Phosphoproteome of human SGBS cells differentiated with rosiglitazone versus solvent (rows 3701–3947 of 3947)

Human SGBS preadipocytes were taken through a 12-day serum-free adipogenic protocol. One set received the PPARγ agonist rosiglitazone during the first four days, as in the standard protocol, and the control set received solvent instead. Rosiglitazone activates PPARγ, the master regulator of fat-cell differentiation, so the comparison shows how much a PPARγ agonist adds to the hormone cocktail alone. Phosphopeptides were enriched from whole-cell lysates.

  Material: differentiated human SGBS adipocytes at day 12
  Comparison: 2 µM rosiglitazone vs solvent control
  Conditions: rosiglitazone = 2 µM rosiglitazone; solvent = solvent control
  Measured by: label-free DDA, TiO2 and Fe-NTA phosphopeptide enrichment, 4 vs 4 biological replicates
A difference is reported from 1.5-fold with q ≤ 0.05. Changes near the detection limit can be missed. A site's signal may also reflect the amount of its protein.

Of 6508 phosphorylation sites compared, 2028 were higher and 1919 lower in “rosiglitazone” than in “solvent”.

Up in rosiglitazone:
  AP3B1 S276, AP-3 complex subunit beta-1 [O00203] [1.6x]
  CUSTOS S179, Protein CUSTOS [Q96C57] [1.6x]
  AGPS S65, Alkyldihydroxyacetonephosphate synthase, peroxisomal [O00116] [1.6x]
  CCM2 S287, Cerebral cavernous malformations 2 protein [Q9BSQ5] [1.6x]
  TMEM245 T334, Transmembrane protein 245 [Q9H330] [1.6x]
  SIK3 T469, Serine/threonine-protein kinase SIK3 [Q9Y2K2] [1.6x]
  ANKHD1 T86, Ankyrin repeat and KH domain-containing protein 1 [Q8IWZ3] [1.6x]
  SRRM1 S773, Serine/arginine repetitive matrix protein 1 [Q8IYB3] [1.6x]
  PTGES3 S124, Prostaglandin E synthase 3 [Q15185] [1.6x]
  TREX1 S261, Three-prime repair exonuclease 1 [Q9NSU2] [1.6x]
  SAV1 S94, Protein salvador homolog 1 [Q9H4B6] [1.6x]
  TFPT S180, TCF3 fusion partner [P0C1Z6] [1.6x]
  MORC2 S615, ATPase MORC2 [Q9Y6X9] [1.6x]
  COIL T122, Coilin [P38432] [1.6x]
  COASY S178, Bifunctional coenzyme A synthase [Q13057] [1.6x]
  IRS1 T1103, Insulin receptor substrate 1 [P35568] [1.6x]
  GRWD1 T10, Glutamate-rich WD repeat-containing protein 1 [Q9BQ67] [1.6x]
  TJP2 S1156, Tight junction protein 2 [Q9UDY2] [1.6x]
  PHC3 T614 and/or S616, Polyhomeotic-like protein 3 [Q8NDX5] [1.6x]
  PAK2 T169, Serine/threonine-protein kinase PAK 2 [Q13177] [1.6x]
  HNRNPUL2 S228, Heterogeneous nuclear ribonucleoprotein U-like protein 2 [Q1KMD3] [1.6x]
  RALGAPA1 S861, Ral GTPase-activating protein subunit alpha-1 [Q6GYQ0] [1.6x]
  USP9X S1600, Ubiquitin carboxyl-terminal hydrolase 9X [Q93008] [1.6x]
  LMNA S390, Prelamin-A/C [P02545] [1.6x]
  DENND5A S193, DENN domain-containing protein 5A [Q6IQ26] [1.6x]
  RALY S288, RNA-binding protein Raly [Q9UKM9] [1.6x]
  ZC3H14 S409, Zinc finger CCCH domain-containing protein 14 [Q6PJT7] [1.6x]
  SRRM2 S508 and/or S510, Serine/arginine repetitive matrix protein 2 [Q9UQ35] [1.6x]
  SLC7A6OS S308, Probable RNA polymerase II nuclear localization protein SLC7A6OS [Q96CW6] [1.6x]
  NDRG3 S331, Protein NDRG3 [Q9UGV2] [1.6x]
  ANXA2 S12, Annexin A2 [P07355] [1.6x]
  TNKS1BP1 S178, 182 kDa tankyrase-1-binding protein [Q9C0C2] [1.6x]
  GIT2 S590, ARF GTPase-activating protein GIT2 [Q14161] [1.6x]
  SRRM2 S780, Serine/arginine repetitive matrix protein 2 [Q9UQ35] [1.6x]
  DCAF10 S92, DDB1- and CUL4-associated factor 10 [Q5QP82] [1.6x]
  GIGYF1 S157, GRB10-interacting GYF protein 1 [O75420] [1.6x]
  IRS1 S531, Insulin receptor substrate 1 [P35568] [1.6x]
  SON S2129, Protein SON [P18583] [1.6x]
  MAP4 S507, Microtubule-associated protein 4 [P27816] [1.6x]
  PSMA3 S250, Proteasome subunit alpha type-3 [P25788] [1.6x]
  ARHGAP31 S1178, Rho GTPase-activating protein 31 [Q2M1Z3] [1.6x]
  PPEF2 S353, Serine/threonine-protein phosphatase with EF-hands 2 [O14830] [1.6x]
  PUM2 S136, Pumilio homolog 2 [Q8TB72] [1.6x]
  DCAF10 S349, DDB1- and CUL4-associated factor 10 [Q5QP82] [1.6x]
  NCOR2 S2054, Nuclear receptor corepressor 2 [Q9Y618] [1.6x]
  RALGAPB S720, Ral GTPase-activating protein subunit beta [Q86X10] [1.6x]
  BRD7 S279, Bromodomain-containing protein 7 [Q9NPI1] [1.6x]
  EPRS1 S886, Bifunctional glutamate/proline--tRNA ligase [P07814] [1.6x]
  CIAPIN1 S182 and/or S185, Anamorsin [Q6FI81] [1.6x]
  SEPTIN9 S30, Septin-9 [Q9UHD8] [1.6x]
  PRPSAP2 S227, Phosphoribosyl pyrophosphate synthase-associated protein 2 [O60256] [1.6x]
  POP1 S729 and/or S730, Ribonucleases P/MRP protein subunit POP1 [Q99575] [1.6x]
  RBM8A S56, RNA-binding protein 8A [Q9Y5S9] [1.6x]
  KHDRBS1 S58, KH domain-containing, RNA-binding, signal transduction-associated protein 1 [Q07666] [1.6x]
  SLTM S553, SAFB-like transcription modulator [Q9NWH9] [1.6x]
  EIF3B S154, Eukaryotic translation initiation factor 3 subunit B [P55884] [1.6x]
  AP3D1 T826, AP-3 complex subunit delta-1 [O14617] [1.6x]
  RRP1B S458, Ribosomal RNA processing protein 1 homolog B [Q14684] [1.6x]
  STRN3 T247, Striatin-3 [Q13033] [1.6x]
  EIF3B S152, Eukaryotic translation initiation factor 3 subunit B [P55884] [1.6x]
  DNAJC5 S8, DnaJ homolog subfamily C member 5 [Q9H3Z4] [1.6x]
  ZC3H4 S1269, Zinc finger CCCH domain-containing protein 4 [Q9UPT8] [1.6x]
  CAVIN1 S379, Caveolae-associated protein 1 [Q6NZI2] [1.6x]
  GSK3B S9, Glycogen synthase kinase-3 beta [P49841] [1.6x]
  SART1 S448, U4/U6.U5 tri-snRNP-associated protein 1 [O43290] [1.6x]
  MEA1 S114, Male-enhanced antigen 1 [Q16626] [1.6x]
  CEBPZ S835, CCAAT/enhancer-binding protein zeta [Q03701] [1.6x]
  RMDN3 S46, Regulator of microtubule dynamics protein 3 [Q96TC7] [1.6x]
  ARHGEF40 T371, Rho guanine nucleotide exchange factor 40 [Q8TER5] [1.6x]
  ACAP2 S384, Arf-GAP with coiled-coil, ANK repeat and PH domain-containing protein 2 [Q15057] [1.6x]
  PHC3 T609, Polyhomeotic-like protein 3 [Q8NDX5] [1.6x]
  PRRC2B S480, Protein PRRC2B [Q5JSZ5] [1.6x]
  EEF1B2 S106, Elongation factor 1-beta [P24534] [1.6x]
  LDHA S310, L-lactate dehydrogenase A chain [P00338] [1.6x]
  ARK2N S69, Protein ARK2N [Q96B23] [1.6x]
  KCTD3 S664, BTB/POZ domain-containing protein KCTD3 [Q9Y597] [1.6x]
  ITPR1 S1598, Inositol 1,4,5-trisphosphate-gated calcium channel ITPR1 [Q14643] [1.6x]
  EDC3 S131, Enhancer of mRNA-decapping protein 3 [Q96F86] [1.6x]
  AP3D1 S829, AP-3 complex subunit delta-1 [O14617] [1.6x]
  FNBP4 S116, Formin-binding protein 4 [Q8N3X1] [1.6x]
  MYH14 T155 and/or Y162, Myosin-14 [Q7Z406] [1.6x]
  CDC42EP4 S118, Cdc42 effector protein 4 [Q9H3Q1] [1.6x]
  NFIX S268, Nuclear factor 1 X-type [Q14938] [1.6x]
  NRBP2 T411, Nuclear receptor-binding protein 2 [Q9NSY0] [1.6x]
  PAK2 T162, Serine/threonine-protein kinase PAK 2 [Q13177] [1.6x]
  LEO1 S658, RNA polymerase-associated protein LEO1 [Q8WVC0] [1.6x]
  PSMA3 S243, Proteasome subunit alpha type-3 [P25788] [1.6x]
  ARFGEF2 S1514, Brefeldin A-inhibited guanine nucleotide-exchange protein 2 [Q9Y6D5] [1.6x]
  RPS6KA3 S227, Ribosomal protein S6 kinase alpha-3 [P51812] [1.6x]
  EIF4B S462, Eukaryotic translation initiation factor 4B [P23588] [1.6x]
  ATAD1 S322, Outer mitochondrial transmembrane helix translocase [Q8NBU5] [1.6x]
  NELFB S557, Negative elongation factor B [Q8WX92] [1.6x]
  BCLAF1 S183, Bcl-2-associated transcription factor 1 [Q9NYF8] [1.6x]
  EDC3 S138, Enhancer of mRNA-decapping protein 3 [Q96F86] [1.6x]
  GBF1 S1299, Golgi-specific brefeldin A-resistance guanine nucleotide exchange factor 1 [Q92538] [1.6x]
  SMARCC2 S283, SWI/SNF complex subunit SMARCC2 [Q8TAQ2] [1.6x]
  NACA S166, Nascent polypeptide-associated complex subunit alpha [Q13765] [1.6x]
  GCC1 S620, GRIP and coiled-coil domain-containing protein 1 [Q96CN9] [1.6x]
  LARP1 S774, La-related protein 1 [Q6PKG0] [1.6x]
  PANK2 S169, Pantothenate kinase 2, mitochondrial [Q9BZ23] [1.6x]
  JADE3 S566, Protein Jade-3 [Q92613] [1.6x]
  SNTB1 S87, Beta-1-syntrophin [Q13884] [1.6x]
  BAG3 S173, BAG family molecular chaperone regulator 3 [O95817] [1.6x]
  CCZ1B S266, Vacuolar fusion protein CCZ1 homolog B [P86790] [1.6x]
  NMT1 S47, Glycylpeptide N-tetradecanoyltransferase 1 [P30419] [1.6x]
  SRSF2 S208, Serine/arginine-rich splicing factor 2 [Q01130] [1.5x]
  KIF1B S1057, Kinesin-like protein KIF1B [O60333] [1.5x]
  TNKS1BP1 S1029, 182 kDa tankyrase-1-binding protein [Q9C0C2] [1.5x]
  SYMPK S1243, Symplekin [Q92797] [1.5x]
  NUFIP2 S214, FMR1-interacting protein NUFIP2 [Q7Z417] [1.5x]
  CLNS1A S102, Methylosome subunit pICln [P54105] [1.5x]
  DENND4C S1301, DENN domain-containing protein 4C [Q5VZ89] [1.5x]
  EVL S331, Ena/VASP-like protein [Q9UI08] [1.5x]
  DOCK7 S1432, Dedicator of cytokinesis protein 7 [Q96N67] [1.5x]
  ARHGEF11 S633, Rho guanine nucleotide exchange factor 11 [O15085] [1.5x]
  AIFM1 S268, Apoptosis-inducing factor 1, mitochondrial [O95831] [1.5x]
  PHACTR4 S590, Phosphatase and actin regulator 4 [Q8IZ21] [1.5x]
  CAVIN1 S365, Caveolae-associated protein 1 [Q6NZI2] [1.5x]
  SRRT T544, Serrate RNA effector molecule homolog [Q9BXP5] [1.5x]
  PAWR S231, PRKC apoptosis WT1 regulator protein [Q96IZ0] [1.5x]
  THOC2 S1417, THO complex subunit 2 [Q8NI27] [1.5x]
  EEF1D S162, Elongation factor 1-delta [P29692] [1.5x]
  ATF2 S328, Cyclic AMP-dependent transcription factor ATF-2 [P15336] [1.5x]
  OSBP S190 and/or S193, Oxysterol-binding protein 1 [P22059] [1.5x]
  DMXL1 S918, DmX-like protein 1 [Q9Y485] [1.5x]
  ARFGEF2 S227, Brefeldin A-inhibited guanine nucleotide-exchange protein 2 [Q9Y6D5] [1.5x]
  USP20 S132, Ubiquitin carboxyl-terminal hydrolase 20 [Q9Y2K6] [1.5x]
  GORASP2 S432, Golgi reassembly-stacking protein 2 [Q9H8Y8] [1.5x]
  RAD23A S123, UV excision repair protein RAD23 homolog A [P54725] [1.5x]
  CALD1 S628, Caldesmon [Q05682] [1.5x]
  DOCK6 S880, Dedicator of cytokinesis protein 6 [Q96HP0] [1.5x]
  CAVIN1 S36, Caveolae-associated protein 1 [Q6NZI2] [1.5x]
  PSMD1 S315, 26S proteasome non-ATPase regulatory subunit 1 [Q99460] [1.5x]
  CD2BP2 S49, CD2 antigen cytoplasmic tail-binding protein 2 [O95400] [1.5x]
  BET1 S50, BET1 homolog [O15155] [1.5x]
  EIF3G T38, Eukaryotic translation initiation factor 3 subunit G [O75821] [1.5x]
  CLASP2 S955, CLIP-associating protein 2 [O75122] [1.5x]
  SRRM2 S1463, Serine/arginine repetitive matrix protein 2 [Q9UQ35] [1.5x]
  DENND1A S520, DENN domain-containing protein 1A [Q8TEH3] [1.5x]
  SETD1B S1130, Histone-lysine N-methyltransferase SETD1B [Q9UPS6] [1.5x]
  SRRM1 T581 and/or S583, Serine/arginine repetitive matrix protein 1 [Q8IYB3] [1.5x]
  SON S1697, Protein SON [P18583] [1.5x]
  DNAJB6 S277, DnaJ homolog subfamily B member 6 [O75190] [1.5x]
  UBR4 S620, E3 ubiquitin-protein ligase UBR4 [Q5T4S7] [1.5x]
  AKAP11 S422 and/or S433, A-kinase anchor protein 11 [Q9UKA4] [1.5x]
  SF3B1 T303, Splicing factor 3B subunit 1 [O75533] [1.5x]
  SNIP1 S54, Smad nuclear-interacting protein 1 [Q8TAD8] [1.5x]
  DNAJC5 S10, DnaJ homolog subfamily C member 5 [Q9H3Z4] [1.5x]
  EIF3G T41, Eukaryotic translation initiation factor 3 subunit G [O75821] [1.5x]
  ZC3H13 S877, Zinc finger CCCH domain-containing protein 13 [Q5T200] [1.5x]
  RALGAPB S359, Ral GTPase-activating protein subunit beta [Q86X10] [1.5x]
  FKBP15 S307, FK506-binding protein 15 [Q5T1M5] [1.5x]
  PAK4 S181, Serine/threonine-protein kinase PAK 4 [O96013] [1.5x]
  IRS1 S330, Insulin receptor substrate 1 [P35568] [1.5x]

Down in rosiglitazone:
  SH3PXD2A S1056, SH3 and PX domain-containing protein 2A [Q5TCZ1] [1.6x]
  TANC2 T434, Protein TANC2 [Q9HCD6] [1.6x]
  SPEN S190, Msx2-interacting protein [Q96T58] [1.6x]
  MICAL1 S872 and/or S876, [F-actin]-monooxygenase MICAL1 [Q8TDZ2] [1.6x]
  ASAP1 S843, Arf-GAP with SH3 domain, ANK repeat and PH domain-containing protein 1 [Q9ULH1] [1.6x]
  WDR20 S491, WD repeat-containing protein 20 [Q8TBZ3] [1.6x]
  TNKS1BP1 S221, 182 kDa tankyrase-1-binding protein [Q9C0C2] [1.6x]
  DKC1 S453, H/ACA ribonucleoprotein complex subunit DKC1 [O60832] [1.6x]
  MTCL2 S1541, Microtubule cross-linking factor 2 [O94964] [1.6x]
  TRIM56 T418, E3 ubiquitin-protein ligase TRIM56 [Q9BRZ2] [1.6x]
  NAGK S76, N-acetyl-D-glucosamine kinase [Q9UJ70] [1.6x]
  ZYX S344, Zyxin [Q15942] [1.6x]
  TAGLN2 S163, Transgelin-2 [P37802] [1.6x]
  CARMIL1 S1291, F-actin-uncapping protein LRRC16A [Q5VZK9] [1.6x]
  PLEKHO2 T311, Pleckstrin homology domain-containing family O member 2 [Q8TD55] [1.6x]
  CAV1 S9, Caveolin-1 [Q03135] [1.6x]
  CDH6 S786, Cadherin-6 [P55285] [1.6x]
  RIN2 S486, Ras and Rab interactor 2 [Q8WYP3] [1.6x]
  SEC16A S1356, Protein transport protein Sec16A [O15027] [1.6x]
  REPS1 S556, RalBP1-associated Eps domain-containing protein 1 [Q96D71] [1.6x]
  PPP1R2 S87, Protein phosphatase inhibitor 2 [P41236] [1.6x]
  CAMSAP1 S563, Calmodulin-regulated spectrin-associated protein 1 [Q5T5Y3] [1.6x]
  CTTNBP2NL S488, CTTNBP2 N-terminal-like protein [Q9P2B4] [1.6x]
  PALM2AKAP2 S624, PALM2-AKAP2 fusion protein [Q9Y2D5] [1.6x]
  TRIM3 S7, Tripartite motif-containing protein 3 [O75382] [1.6x]
  MPRIP S289, Myosin phosphatase Rho-interacting protein [Q6WCQ1] [1.6x]
  HNRNPA1 S4, Heterogeneous nuclear ribonucleoprotein A1 [P09651] [1.6x]
  CD99L2 T245, CD99 antigen-like protein 2 [Q8TCZ2] [1.6x]
  TNS1 S908, Tensin-1 [Q9HBL0] [1.6x]
  SETD7 S3, Histone-lysine N-methyltransferase SETD7 [Q8WTS6] [1.6x]
  DDR2 S461, Discoidin domain-containing receptor 2 [Q16832] [1.6x]
  ITSN1 S989, Intersectin-1 [Q15811] [1.6x]
  SEPTIN2 S218, Septin-2 [Q15019] [1.6x]
  CARHSP1 S41, Calcium-regulated heat-stable protein 1 [Q9Y2V2] [1.6x]
  PHLDB2 S415, Pleckstrin homology-like domain family B member 2 [Q86SQ0] [1.6x]
  NR3C1 S241, Glucocorticoid receptor [P04150] [1.6x]
  AMOTL2 S236, Angiomotin-like protein 2 [Q9Y2J4] [1.6x]
  SCRIB S1508, Protein scribble homolog [Q14160] [1.5x]
  HDAC7 S486, Histone deacetylase 7 [Q8WUI4] [1.5x]
  TNKS1BP1 S836, 182 kDa tankyrase-1-binding protein [Q9C0C2] [1.5x]
  ZC3H13 S325, Zinc finger CCCH domain-containing protein 13 [Q5T200] [1.5x]
  MARCKS S27, Myristoylated alanine-rich C-kinase substrate [P29966] [1.5x]
  CCNY S25, Cyclin-Y [Q8ND76] [1.5x]
  SQSTM1 T269, Sequestosome-1 [Q13501] [1.5x]
  VCPIP1 S994, Deubiquitinating protein VCPIP1 [Q96JH7] [1.5x]
  SIRT1 S47, NAD-dependent protein deacetylase sirtuin-1 [Q96EB6] [1.5x]
  HMGA2 S44, High mobility group protein HMGI-C [P52926] [1.5x]
  CARMIL1 S1331, F-actin-uncapping protein LRRC16A [Q5VZK9] [1.5x]
  TNKS1BP1 S1024, 182 kDa tankyrase-1-binding protein [Q9C0C2] [1.5x]
  IRS2 S679 and/or S682, Insulin receptor substrate 2 [Q9Y4H2] [1.5x]
  PCBP2 S187, Poly(rC)-binding protein 2 [Q15366] [1.5x]
  SH3D19 S65, SH3 domain-containing protein 19 [Q5HYK7] [1.5x]
  REPS1 S709, RalBP1-associated Eps domain-containing protein 1 [Q96D71] [1.5x]
  BRD4 S601, Bromodomain-containing protein 4 [O60885] [1.5x]
  GNL1 S51, Guanine nucleotide-binding protein-like 1 [P36915] [1.5x]
  ZNF318 S136, Zinc finger protein 318 [Q5VUA4] [1.5x]
  MYO9B S1405, Unconventional myosin-IXb [Q13459] [1.5x]
  CLIP1 S147, CAP-Gly domain-containing linker protein 1 [P30622] [1.5x]
  SERINC1 S364, Serine incorporator 1 [Q9NRX5] [1.5x]
  DYNC1H1 S4368, Cytoplasmic dynein 1 heavy chain 1 [Q14204] [1.5x]
  CRTC3 S329 and/or S332, CREB-regulated transcription coactivator 3 [Q6UUV7] [1.5x]
  PLCG1 S1263, 1-phosphatidylinositol 4,5-bisphosphate phosphodiesterase gamma-1 [P19174] [1.5x]
  AKAP13 S1565, A-kinase anchor protein 13 [Q12802] [1.5x]
  TP53BP1 S380, TP53-binding protein 1 [Q12888] [1.5x]
  PNN S100, Pinin [Q9H307] [1.5x]
  GNL1 T48, Guanine nucleotide-binding protein-like 1 [P36915] [1.5x]
  SH2D4A S315, SH2 domain-containing protein 4A [Q9H788] [1.5x]
  DKC1 S455, H/ACA ribonucleoprotein complex subunit DKC1 [O60832] [1.5x]
  NCOR2 S149 and/or S152, Nuclear receptor corepressor 2 [Q9Y618] [1.5x]
  TNIK S766, TRAF2 and NCK-interacting protein kinase [Q9UKE5] [1.5x]
  EIF4EBP1 T70, Eukaryotic translation initiation factor 4E-binding protein 1 [Q13541] [1.5x]
  IGF2BP2 S161, Insulin-like growth factor 2 mRNA-binding protein 2 [Q9Y6M1] [1.5x]
  CHRAC1 S124, Chromatin accessibility complex protein 1 [Q9NRG0] [1.5x]
  SNW1 S232, SNW domain-containing protein 1 [Q13573] [1.5x]
  PPP1R12A T508, Protein phosphatase 1 regulatory subunit 12A [O14974] [1.5x]
  MAP3K2 S164, Mitogen-activated protein kinase kinase kinase 2 [Q9Y2U5] [1.5x]
  IRS2 T520, Insulin receptor substrate 2 [Q9Y4H2] [1.5x]
  ZFP91 S82, E3 ubiquitin-protein ligase ZFP91 [Q96JP5] [1.5x]
  ERF T526, ETS domain-containing transcription factor ERF [P50548] [1.5x]
  RPRD1B S134, Regulation of nuclear pre-mRNA domain-containing protein 1B [Q9NQG5] [1.5x]
  UTP3 S365 and/or S368, Something about silencing protein 10 [Q9NQZ2] [1.5x]
  STK10 S448, Serine/threonine-protein kinase 10 [O94804] [1.5x]
  SASH1 S90, SAM and SH3 domain-containing protein 1 [O94885] [1.5x]
  ZC3H4 S159, Zinc finger CCCH domain-containing protein 4 [Q9UPT8] [1.5x]
  REPS1 T539, RalBP1-associated Eps domain-containing protein 1 [Q96D71] [1.5x]
  SYNRG S1075, Synergin gamma [Q9UMZ2] [1.5x]
  SRRM2 S2694, Serine/arginine repetitive matrix protein 2 [Q9UQ35] [1.5x]
  AKAP12 S353, A-kinase anchor protein 12 [Q02952] [1.5x]
  SASH1 S442 and/or S446, SAM and SH3 domain-containing protein 1 [O94885] [1.5x]
  STK10 S454, Serine/threonine-protein kinase 10 [O94804] [1.5x]
  MAP1A T504, Microtubule-associated protein 1A [P78559] [1.5x]
  MAP7D1 S116, MAP7 domain-containing protein 1 [Q3KQU3] [1.5x]
  ZC3HAV1 S280, Zinc finger CCCH-type antiviral protein 1 [Q7Z2W4] [1.5x]